LPC 23:0

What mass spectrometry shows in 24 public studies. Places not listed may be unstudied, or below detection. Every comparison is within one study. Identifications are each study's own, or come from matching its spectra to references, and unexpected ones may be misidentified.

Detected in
* blood plasma (Homo sapiens): 3 studies
* sciatic nerve (Mus musculus): 3 studies
* blood plasma (Mus musculus): 3 studies
* cerebral cortex (Mus musculus): 3 studies
* ear skin (Mus musculus): 2 studies
* basal ganglia (Mus musculus): 2 studies
* medulla (Mus musculus): 2 studies
* midbrain (Mus musculus): 2 studies
* pons (Mus musculus): 2 studies
* thalamus (Mus musculus): 2 studies
* blood plasma (Rattus norvegicus): 2 studies
* whole body (Haemonchus contortus): 1 study
* pancreatic cyst fluid (Homo sapiens): 1 study
* prostate (Homo sapiens): 1 study
* dorsal root ganglion (Mus musculus): 1 study
* epididymal adipose tissue (Mus musculus): 1 study
* liver (Mus musculus): 1 study
* skeletal muscle (Mus musculus): 1 study
* kidney (Mus musculus): 1 study
* cerebellum (Mus musculus): 1 study
* hippocampus (Mus musculus): 1 study
* hypothalamus (Mus musculus): 1 study
* olfactory bulb (Mus musculus): 1 study
* lung (Mus musculus): 1 study
* feces (Mus musculus): 1 study
* supraspinatus muscle (Rattus norvegicus): 1 study
* distal colon (Rattus norvegicus): 1 study
* colon (Rattus norvegicus): 1 study
* intestinal neoplasm (Rattus norvegicus): 1 study
* liver (Rattus norvegicus): 1 study
* hippocampus (Rattus norvegicus): 1 study

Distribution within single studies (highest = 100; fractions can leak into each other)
* Mus musculus: medulla 100, pons 66, cerebellum 55, thalamus 44, down to cerebral cortex 5

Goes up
* blood plasma of male C57BL/6 mice | high-fat diet vs control diet, at 16 weeks | 3.4× (n=10)
* cerebral cortex of male C57BL/6J mice | aged (112 weeks) vs young (8 weeks) | 1.6× (n=5)
* ear skin of mice at 4 weeks of age | Spade vs wild type at 4 weeks | 1.6× (n=3)
* ear skin of mice at 8 weeks of age | Spade vs wild type at 8 weeks | 1.9× (n=4)
* ear skin of mice at 10 weeks of age | Spade vs wild type at 10 weeks | 2× (n=3)

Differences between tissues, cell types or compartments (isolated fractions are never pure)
* brain regions of 92-week-old wild-type C57BL/6N mice | cerebellum vs cerebral cortex | 8.4× higher (n=16)